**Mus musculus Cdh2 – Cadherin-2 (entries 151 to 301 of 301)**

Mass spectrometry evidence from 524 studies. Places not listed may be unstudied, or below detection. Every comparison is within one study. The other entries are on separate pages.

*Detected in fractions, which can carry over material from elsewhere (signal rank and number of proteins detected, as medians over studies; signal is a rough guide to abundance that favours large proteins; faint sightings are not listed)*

* 9091 pancreatic cancer cells, culture medium	rank 79 of 2700 (1 study)
* astrocytes, culture medium	rank 89 of 3400 (1 study)
* primary neurons, culture medium	rank 49 of 450 (2 studies, 35 to 63)
* Melan-a cells, culture medium	rank 70 of 850 (1 study)
* cortical cultures, culture medium	rank 120 of 2500 (1 study)
* C2C12 myotubes, culture medium	rank 91 of 1200 (1 study)
* reprogrammed hepatocytes, culture medium	rank 110 of 1700 (1 study)
* Tm1 cells, culture medium	rank 89 of 940 (1 study)
* lens, membranes	rank 61 of 330 (1 study)
* embryonic fibroblasts, culture medium	rank 170 of 2300 (2 studies, 150 to 200)
* 8661 pancreatic cancer cells, culture medium	rank 190 of 2600 (1 study)
* frontal cortex, synaptosomes	rank 200 of 3000 (1 study)
* cortical cultures, culture medium (Mus musculus with Human alphaherpesvirus 1)	rank 190 of 2600 (1 study)
* brain, RNA-bound proteins (XRNAX)	rank 99 of 670 (1 study)
* lens, cytoskeleton	rank 57 of 200 (1 study)
* pancreatic cancer cells, culture medium	rank 230 of 2800 (1 study)
* embryonic fibroblasts, cell surface	rank 140 of 970 (2 studies, 16 to 260)
* hippocampus, synaptic membranes	rank 270 of 2900 (1 study)
* heart, membranes	rank 380 of 4900 (1 study)
* pancreatic cancer cell lines, culture medium	rank 140 of 650 (1 study)
* prefrontal cortex, synaptic membranes	rank 330 of 3100 (1 study)
* brain endothelial cells, culture medium	rank 270 of 2000 (1 study)
* brain, synaptic vesicles	rank 380 of 3100 (1 study)
* fibroblasts, culture medium	rank 300 of 1900 (2 studies, 280 to 320)
* liver, nuclear extract	rank 590 of 6500 (1 study)
* cerebral cortex, synaptoneurosomes	rank 540 of 5500 (2 studies, 370 to 720)
* brain, membranes	rank 470 of 3900 (3 studies, 470 to 630)
* GT1-7 cells, light organelle pellet	rank 450 of 3500 (1 study)
* embryonic fibroblasts, membranes	rank 480 of 3700 (1 study)
* forebrain, integral membranes	rank 350 of 1900 (1 study)
* B16-F1R2 cells, extracellular vesicles	rank 310 of 1500 (1 study)
* brain endothelial cells, extracellular vesicles	rank 570 of 4900 (1 study)
* GT1-7 cells, mitochondria	rank 480 of 3400 (1 study)
* cancer-associated fibroblasts, culture medium	rank 490 of 3400 (1 study)
* striatum, synaptic membranes	rank 470 of 3000 (1 study)
* iKras PDAC cells, RNA-bound proteins (OOPS interface)	rank 400 of 2200 (1 study)
* primary hepatocytes, culture medium	rank 480 of 2900 (1 study)
* 3T3-J2 fibroblasts, culture medium	rank 300 of 1100 (1 study)
* spinal cord, insoluble fraction	rank 580 of 3800 (1 study)
* hepatic stellate cells, membranes	rank 590 of 3900 (1 study)
* hippocampus, FACS-sorted mossy fiber synaptosomes	rank 480 of 2400 (1 study)
* brain, synaptoneurosomes	rank 640 of 4300 (1 study)
* B16-F10 cells, extracellular vesicles	rank 380 of 1500 (1 study)
* hippocampus, synaptosomes	rank 650 of 3900 (6 studies, 280 to 1100)
* synaptosomes	rank 560 of 2300 (2 studies, 460 to 660)
* hippocampus, P2 membrane fraction	rank 670 of 2900 (1 study)
* cerebral cortex, synaptosomes	rank 1000 of 6400 (2 studies, 620 to 1400)
* retina outer nuclear layer, outer nuclear layer	rank 710 of 3200 (1 study)
* neocortex, polysomes	rank 560 of 2000 (1 study)
* heart, mitochondria	rank 700 of 3000 (1 study)
* kidney, nuclear extract	rank 1100 of 7200 (1 study)
* striatum synaptosomes, synaptosomes	rank 680 of 2500 (1 study)
* striatum, synaptosomes	rank 1200 of 7800 (1 study)
* cerebellum, synaptic membranes	rank 760 of 3000 (1 study)
* brain and spinal cord, myelin	rank 920 of 4400 (1 study)
* dermal microvascular endothelial cells, extracellular vesicles	rank 840 of 3300 (1 study)
* retina, membranes	rank 950 of 4200 (1 study)
* primary myoblasts, cytoplasm	rank 990 of 3800 (1 study)
* cortical neuron neurites, neurites	rank 1100 of 4500 (1 study)
* inferior colliculus, synaptosome-enriched P2 fraction	rank 1200 of 4700 (1 study)
* bone marrow neutrophils, neutrophil extracellular traps (Mus musculus with SFTS virus)	rank 1300 of 4200 (1 study)
* liver, cytoplasm	rank 1600 of 6600 (1 study)
* C2C12 cells, cytoplasm	rank 1800 of 6900 (1 study)
* cortical neuron soma, soma	rank 1700 of 5800 (1 study)
* brain microvessels, microvascular fragments	rank 2600 of 9100 (1 study)

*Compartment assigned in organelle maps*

* plasma membrane	cortical neurons, kidney, liver

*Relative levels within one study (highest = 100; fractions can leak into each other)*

* brain 100, liver 97, kidney 37
* brain 100, liver 86, kidney 56
* heart 100, brain 54, liver 33, kidney 9, down to small intestine 4
* dorsal spinal cord 100, dorsal root ganglion 81, sciatic nerve 57, paw skin 6
* fractions of neural stem cells: nucleus 100, whole 39, cytosol 23

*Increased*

* low-quality vs standard-quality feeder layer, medium at 6 h — conditioned medium of lethally irradiated mouse 3T3-J2 fibroblast feeder cells — 2.1x (n=3)
* low-quality vs standard-quality feeder layer, medium at 16 h — conditioned medium of lethally irradiated mouse 3T3-J2 fibroblast feeder cells — 2.7x (n=3)
* trametinib plus nintedanib (3 days) vs untreated — secreted proteins in concentrated culture supernatant of mouse 9091 pancreatic cancer cells — 1.7x (n=3)
* trametinib plus nintedanib (7 days) vs untreated — secreted proteins in concentrated culture supernatant of mouse 9091 pancreatic cancer cells — 2.4x (n=3)
* Igf2 GGCT motif deletion vs wild type — C2C12 mouse myoblast cell lysates — 2.1x
* insulin (10 nM, 6 h) vs untreated — conditioned serum-free medium of differentiated C2C12 myotubes — 2.3x (n=5)
* Wdr7 knockout vs control sgRNA — post-nuclear supernatant of doxycycline-induced Cas9 mouse embryonic fibroblasts — 1.5x (n=4)
* Elp3 knockout vs control, both DMSO — mouse EPP2 pancreatic cancer cells with doxycycline-induced Cas9 — 1.7x (n=5)
* Ctu1 knockout vs control, both with 50 nM rapamycin — mouse EPP2 pancreatic cancer cells with doxycycline-induced Cas9 — 1.6x (n=5)
* Elp3 knockout vs control, both with 50 nM rapamycin — mouse EPP2 pancreatic cancer cells with doxycycline-induced Cas9 — 1.8x (n=5)
* 96 h vs 0 h — mouse embryonic stem cell-derived gastruloids — quantified only in 96 h (n=3)
* 120 h vs 0 h — mouse embryonic stem cell-derived gastruloids — quantified only in 120 h (n=3)
* 72 h vs 0 h — mouse embryonic stem cell-derived gastruloids — quantified only in 72 h (n=3)
* Rbm20-R636Q homozygous (DCM) vs wild type, both given PBS — hearts of mice — 1.4x (n=4)
* 4 weeks vs 1 week of age — kidney of C57BL/6J mice — 2.2x (n=10)
* Slc33a1 knockout with empty vector vs Slc33a1 cDNA add-back — Slc33a1 knockout KPK mouse lung cancer cells — 1.6x (n=3)
* high-fat diet vs regular chow diet, 6 months — liver of Ldlr-deficient mice — 1.9x (n=6)
* p62 T352A knock-in vs p62 wild type, both with hepatocyte Atg7 knockout — cytoplasmic fraction of livers from 3-month-old C57BL/6 mice — 2.2x
* 450 mOsm/l medium vs 350 mOsm/l control, both at 37 °C — quiescent primary lung fibroblasts from mice, grown to confluence in culture — 1.3x (n=2)
* IL-4 vs untreated — cultured primary mouse mast cells — 2x (n=4)
* IgE and IL-4 vs untreated — cultured primary mouse mast cells — 2.6x (n=4)
* osmotic stress (sucrose 450 mosm/L, 24 h) vs control medium, both mock transfected — mouse embryonic fibroblast (MEF) cells — 2.3x (n=5)
* osmotic stress (sucrose 450 mosm/L, 24 h) vs control medium, both Bpgm knockdown — mouse embryonic fibroblast (MEF) cells — 2x (n=5)
* E15.5 vs E14 — neocortex lysate of CD-1 mice — 1.7x (n=3)
* ERK inhibitor (24 h) vs DMSO — primary myoblasts isolated from mouse gastrocnemius muscle and expanded in culture — 1.5x (n=3)
* AdipoR1 knockout vs wild type — neural retina of mice — 1.7x (n=6)
* rd10 retinal degeneration vs wild type — retinas of young adult C57BL/6J mice raised in the dark until P28 then in cyclic light — 1.6x (n=6)
* smooth muscle-specific LRP1 knockout vs wild type — superior mesenteric artery of 14-week-old mice — quantified only in LRP1 knockout (n=4)
* Mov10l1 conditional knockout vs littermate control — testes of adult mice — 1.7x (n=5)
* NHWD870 (4 mg/kg, 3 weeks) vs untreated — testis of six-week-old male C57 mice — 1.4x (n=3)
* proximal tubule megalin deletion vs Cre-negative control, before cardiac arrest and CPR — 24 h urine collections from adult LRP2(fl/fl);apoE-Cre mice — 6.2x (n=2)

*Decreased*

* day 15 vs day 13 — amniotic fluid of mouse fetuses — 1.7x (n=3)
* day 17 vs day 15 — amniotic fluid of mouse fetuses — 2.2x (n=3)
* day 17 vs day 11 — amniotic fluid of mouse fetuses — 4.2x (n=3)
* blastocyst vs full-grown oocyte — blastocysts from C57BL/6J female x PWK/PhJ male mice, cultured in vitro from 8-cell embryos vs full-grown oocytes of C57BL/6J female mice — quantified only in Full-grown oocyte (n=2)
* sorafenib vs DMSO — C2C12 mouse myotubes — 1.9x (n=3)
* day 3 vs day 0 of reprogramming, wild-type — mouse embryonic fibroblasts and early iPSC colonies during reprogramming with Yamanaka factors — 2.2x (n=3)
* day 3 vs day 0 of reprogramming, CYLD-deficient — mouse embryonic fibroblasts and early iPSC colonies during reprogramming with Yamanaka factors — 2.5x (n=3)
* Clpp knockout plus Lonp1 knockdown vs control — immortalized mouse embryonic fibroblasts — 1.5x (n=3)
* Sindbis-eGFP vector (72 h) vs PBS injection — organotypic hippocampal slice cultures from C57BL/6 mouse pups — 1.7x (n=6)
* liver-specific Uox knockout vs control — kidney of mice with hepatocyte-specific Uox deletion and control mice — 1.6x (n=6)
* DEN-induced tumor vs saline-treated liver — mitochondria isolated from liver of adult C3H/HeJ mice — 3.9x (n=8)
* DEN-induced tumor vs nontumor tissue of DEN-treated mice — mitochondria isolated from liver of adult C3H/HeJ mice — 3.1x (n=9)
* hepatocyte-specific Atg7 knockout vs control — cytoplasmic fraction of livers from 3-month-old C57BL/6 mice — 2.4x
* 4F mini-oocytes (day 21) vs in vivo fully grown oocytes — oocyte-like cells (mini-oocytes) induced in culture from mouse embryonic stem cells vs fully grown oocytes collected from ovaries of mice — quantified only in In vivo oocytes (n=3)
* 8F mini-oocytes (day 21) vs in vivo fully grown oocytes — oocyte-like cells (mini-oocytes) induced in culture from mouse embryonic stem cells vs fully grown oocytes collected from ovaries of mice — quantified only in In vivo oocytes (n=3)
* valinomycin vs vehicle — mouse NIH-3T3 fibroblasts — 3.1x (n=3)
* postnatal day 21 vs day 15 — oocytes isolated from mouse ovaries — 1.5x (n=6)
* BB94 vs DMSO — conditioned medium of cultured pancreatic cancer cells derived from KPCP mouse tumors — 2.3x (n=3)
* 24 h 2D culture of primary hepatocytes vs whole liver — primary hepatocytes isolated from liver of adult male C57BL/6NTac mice and 2D-cultured vs liver of adult male C57BL/6NTac mice — 3.9x (n=8)
* Pkp2 conditional knockout vs control — right ventricle of mice — 1.3x (n=5)

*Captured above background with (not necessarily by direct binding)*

* anti-gephyrin antibody 3B11 pull-down vs control IgG pull-down — pull-downs with anti-gephyrin or control binders from cortex and hippocampus lysates of adult C57BL/6J mice vs pull-downs with control IgG from cortex and hippocampus lysates of adult C57BL/6J mice — quantified only in 3B11 antibody (n=3, technical repeats)
* anti-gephyrin DARPin-hFc 27G2 pull-down vs control DARPin E3_5-hFc pull-down — pull-downs with anti-gephyrin or control binders from cortex and hippocampus lysates of adult C57BL/6J mice — quantified only in DARPin 27G2 (n=3, technical repeats)
* photosensitizer compound 2 vs control compound — cerebellum homogenates of 5-week-old mice — quantified only in photosensitizer (n=3)
* light irradiation (100 mA) vs no light — biotin-labeled proteins enriched from mouse cerebellum after in vivo photo-proximity labeling with GRID2 nanobody Nb381-DBF and labeling reagent 1 — quantified only in light 100 mA (n=2)
* light irradiation (100 mA) vs no light — biotin-labeled proteins enriched from mouse cerebellum after in vivo photo-proximity labeling with GRID2 nanobody Nb381-DBF and labeling reagent 2 — quantified only in light 100 mA (n=2)
* light irradiation (50 mA) vs 0 mA — biotin-labeled proteins enriched from mouse cerebellum after in vivo photo-proximity labeling with GRID2 nanobody Nb381-DBF and labeling reagent 2 — quantified only in light 50 mA (n=2)
* light irradiation (100 mA) vs no light — biotin-labeled proteins enriched from mouse cerebellum after in vivo photo-proximity labeling with GRID2 nanobody Nb381-DBF and labeling reagent 3 (Hyd-PEG4-dBt) — 9.8x (n=2)
* light irradiation (50 mA) vs no light — biotin-labeled proteins enriched from mouse cerebellum after in vivo photo-proximity labeling with GRID2 nanobody Nb381-DBF and labeling reagent 3 (Hyd-PEG4-dBt) — 4.4x (n=2)
* PSD95 turboID vs no turboID — streptavidin pull-downs of biotinylated proteins from mouse cortical neurons — quantified only in PSD95 turboID (n=2)
* anti-IgLON5 antibody-induced IgLON5 cluster proximity labeling vs control IgG labeling — primary hippocampal neurons from wild-type neonatal mice cultured to DIV12, biotinylated by antibody-guided proximity labeling — 42x (n=4)
* GR ChIP vs IgG ChIP, high-fat diet — anti-GR chromatin pull-downs from liver of mice on a high-fat diet vs anti-IgG chromatin pull-downs from liver of mice on a high-fat diet — quantified only in HF GR (n=3)
* APEX2 labeling vs APEX2-negative control — streptavidin pull-downs from medial forebrain bundle of adult mice with APEX2 expressed in dopaminergic neurons — quantified only in MFB APEX2 (n=4)
* APEX2 labeling vs APEX2-negative control — streptavidin pull-downs from ventral midbrain of adult mice with APEX2 expressed in dopaminergic neurons — quantified only in VM APEX2 (n=4)

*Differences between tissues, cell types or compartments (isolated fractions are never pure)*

* brain capillary fraction vs whole brain lysate — Mus musculus — 5.1x lower (n=4)
* isolated brain endothelial cells vs full brain tissue — Mus musculus — 2.9x lower (n=4)
* cerebellum vs hippocampus, males — Mus musculus synaptic membranes — 2.8x lower (n=4)
* cTECs vs mTECs — Mus musculus — 1.5x higher (n=3)
* GFP-positive vs reporter-negative cells — FACS-sorted cells from mouse embryonic stem cell-derived gastruloids — 1.5x lower (n=3)
* kidney vs brain — Mus musculus — 2.7x lower (n=2)
* kidney vs brain — Mus musculus — 1.8x lower (n=2)
* kidney vs liver, ZT4 — Mus musculus nuclear extract — 2.3x lower (n=3)
* kidney vs liver, ZT7 — Mus musculus nuclear extract — 2.7x lower (n=3)
* kidney vs liver, ZT10 — Mus musculus nuclear extract — 5.4x lower (n=3)
* lobule layer 8 vs lobule layer 1 — hepatocytes sorted by CD73 and E-cadherin from mouse liver — 2.3x lower (n=5)
* lung vs liver, ZT7 — Mus musculus nuclear extract — 13x lower (n=3)
* lung vs liver, ZT10 — Mus musculus nuclear extract — 8x lower (n=3)
* nucleus vs whole cell input — mouse neural stem cells — 2.5x higher (n=4)
* nucleus vs cytosol — mouse neural stem cells — 4.2x higher (n=4)
* outer nuclear layer vs photoreceptor segments, in control mice — Mus musculus — 3.7x higher (n=6)